**Pteroic acid**

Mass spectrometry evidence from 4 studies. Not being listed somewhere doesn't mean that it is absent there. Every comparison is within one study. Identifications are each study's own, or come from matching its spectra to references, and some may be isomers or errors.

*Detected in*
- cultured cells (Escherichia coli); 1 study
- thallus (Gracilaria); 1 study
- seawater dissolved organic matter (microbial community); 1 study

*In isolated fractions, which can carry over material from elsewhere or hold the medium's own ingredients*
- seawater, dissolved organic matter (microbial community); 1 study